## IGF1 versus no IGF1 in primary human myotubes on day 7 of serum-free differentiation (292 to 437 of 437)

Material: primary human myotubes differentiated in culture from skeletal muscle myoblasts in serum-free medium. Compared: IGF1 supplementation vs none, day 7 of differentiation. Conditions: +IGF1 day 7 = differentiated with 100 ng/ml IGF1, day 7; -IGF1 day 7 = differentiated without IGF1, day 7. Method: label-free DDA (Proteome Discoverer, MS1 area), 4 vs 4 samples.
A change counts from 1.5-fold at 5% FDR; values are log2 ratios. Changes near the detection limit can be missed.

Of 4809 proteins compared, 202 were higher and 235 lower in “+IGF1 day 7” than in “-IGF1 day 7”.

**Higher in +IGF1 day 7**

| Symbol | Log2 fold change | q |
| --- | --- | --- |
| ISYNA1 | +0.8 | 0.03 |
| ACSS2 | +0.8 | 0.03 |
| RUVBL1 | +0.8 | 0.02 |
| RPL29 | +0.8 | 0.009 |
| AKR1C3 | +0.8 | 0.01 |
| DCLK2 | +0.7 | 0.03 |
| DCLK1 | +0.7 | 0.02 |
| NPC2 | +0.7 | 0.04 |
| MAP3K4 | +0.7 | 0.04 |
| CTSD | +0.7 | 0.01 |
| AARSD1 | +0.7 | 0.02 |
| DOCK11 | +0.7 | 0.02 |
| STIM1 | +0.7 | 0.02 |
| GRPEL1 | +0.7 | 0.02 |
| ITM2C | +0.7 | 0.02 |
| WDR36 | +0.7 | 0.05 |
| COQ5 | +0.7 | 0.01 |
| CLCN5 | +0.7 | 0.02 |
| PTRHD1 | +0.7 | 0.01 |
| PBLD | +0.7 | 0.03 |
| ZC3H11A | +0.7 | 0.01 |
| AKAP8 | +0.7 | 0.03 |
| MT-ND4 | +0.7 | 0.02 |
| MOCS2 | +0.7 | 0.05 |
| SH3BGR | +0.7 | 0.01 |
| PIGS | +0.7 | 0.04 |
| AFAP1L1 | +0.7 | 0.02 |
| CARNS1 | +0.7 | 0.02 |
| ACAT2 | +0.7 | 0.008 |
| TACO1 | +0.7 | 0.03 |
| COPZ2 | +0.7 | 0.04 |
| MSMO1 | +0.7 | 0.01 |
| DYRK1A | +0.7 | 0.02 |
| AIMP2 | +0.7 | 0.03 |
| PANX1 | +0.7 | 0.04 |
| CRYAB | +0.6 | 0.02 |
| LIMCH1 | +0.6 | 0.04 |
| TPMT | +0.6 | 0.02 |
| RAB10 | +0.6 | 0.02 |
| HMGCS1 | +0.6 | 0.01 |
| SUGP2 | +0.6 | 0.04 |
| AIF1L | +0.6 | 0.04 |
| CACNB1 | +0.6 | 0.03 |
| AK1 | +0.6 | 0.01 |
| ZNF428 | +0.6 | 0.01 |
| ARF5 | +0.6 | 0.04 |
| TFCP2L1 | +0.6 | 0.01 |
| SNRNP200 | +0.6 | 0.01 |
| UFM1 | +0.6 | 0.01 |
| PFN2 | +0.6 | 0.03 |
| RPS27A | +0.6 | 0.04 |
| ATP2A1 | +0.6 | 0.03 |
| CTSH | +0.6 | 0.05 |
| CYCS | +0.6 | 0.02 |
| PMVK | +0.6 | 0.02 |
| GOT1 | +0.6 | 0.01 |
| OXSR1 | +0.6 | 0.02 |

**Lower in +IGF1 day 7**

| Gene | Log2 fold change | q |
| --- | --- | --- |
| MYBPC1 | -0.8 | 0.03 |
| WRNIP1 | -0.8 | 0.03 |
| BACC1 | -0.8 | 0.04 |
| HTRA3 | -0.8 | 0.02 |
| TMPO | -0.8 | 0.009 |
| H2AC21 | -0.8 | 0.02 |
| SNX18 | -0.8 | 0.03 |
| CSRP2 | -0.8 | 0.04 |
| CD59 | -0.8 | 0.02 |
| DEK | -0.8 | 0.01 |
| KRT8 | -0.8 | 0.01 |
| ANKRD2 | -0.8 | 0.03 |
| GDI1 | -0.8 | 0.03 |
| PSIP1 | -0.8 | 0.02 |
| RRP9 | -0.7 | 0.02 |
| CNOT7 | -0.7 | 0.02 |
| MME | -0.7 | 0.04 |
| AKAP12 | -0.7 | 0.01 |
| CSE1L | -0.7 | 0.004 |
| NUP107 | -0.7 | 0.04 |
| EMD | -0.7 | 0.02 |
| TRADD | -0.7 | 0.01 |
| TUBGCP3 | -0.7 | 0.05 |
| NEDD4L | -0.7 | 0.03 |
| POTEF | -0.7 | 0.05 |
| AK5 | -0.7 | 0.02 |
| SLC44A1 | -0.7 | 0.02 |
| CD44 | -0.7 | 0.01 |
| H4C1 | -0.7 | 0.007 |
| MECP2 | -0.7 | 0.03 |
| EEA1 | -0.7 | 0.02 |
| SRBD1 | -0.7 | 0.03 |
| TTC3 | -0.7 | 0.01 |
| ARHGAP6 | -0.7 | 0.01 |
| CAVIN1 | -0.7 | 0.008 |
| KANK2 | -0.7 | 0.008 |
| RTN1 | -0.7 | 0.01 |
| GPX4 | -0.7 | 0.02 |
| ZNF512 | -0.7 | 0.05 |
| MDK | -0.7 | 0.02 |
| HMGN1 | -0.7 | 0.009 |
| FUCA1 | -0.7 | 0.04 |
| NOC3L | -0.7 | 0.02 |
| RNF14 | -0.7 | 0.04 |
| REEP3 | -0.7 | 0.008 |
| S100A10 | -0.7 | 0.02 |
| CDIPT | -0.7 | 0.02 |
| BPGM | -0.7 | 0.03 |
| ALCAM | -0.7 | 0.01 |
| DPP7 | -0.7 | 0.03 |
| AIDA | -0.7 | 0.04 |
| FBLN2 | -0.7 | 0.04 |
| HNRNPLL | -0.7 | 0.02 |
| HEXA | -0.7 | 0.01 |
| CAV2 | -0.7 | 0.02 |
| RP2 | -0.7 | 0.02 |
| DNAJC11 | -0.7 | 0.02 |
| EBNA1BP2 | -0.7 | 0.01 |
| CAVIN2 | -0.7 | 0.03 |
| FIP1L1 | -0.6 | 0.04 |
| NUP85 | -0.6 | 0.02 |
| NOC2L | -0.6 | 0.03 |
| PSD3 | -0.6 | 0.04 |
| PAK1IP1 | -0.6 | 0.04 |
| CYGB | -0.6 | 0.03 |
| CHCHD6 | -0.6 | 0.03 |
| PTGIS | -0.6 | 0.01 |
| RAP2B | -0.6 | 0.01 |
| PXN | -0.6 | 0.03 |
| NELFE | -0.6 | 0.03 |
| HMGB1 | -0.6 | 0.03 |
| TAGLN2 | -0.6 | 0.008 |
| NDUFA4 | -0.6 | 0.01 |
| PTGES | -0.6 | 0.01 |
| IFI16 | -0.6 | 0.01 |
| DNAJC10 | -0.6 | 0.01 |
| FAF2 | -0.6 | 0.01 |
| LIMA1 | -0.6 | 0.01 |
| MEST | -0.6 | 0.04 |
| GFM2 | -0.6 | 0.01 |
| PPIL4 | -0.6 | 0.02 |
| FBL | -0.6 | 0.01 |
| PAWR | -0.6 | 0.01 |
| ATP1B1 | -0.6 | 0.04 |
| CTHRC1 | -0.6 | 0.02 |
| SFXN1 | -0.6 | 0.05 |
| DDB2 | -0.6 | 0.01 |
| RALY | -0.6 | 0.008 |
| DPYSL3 | -0.6 | 0.05 |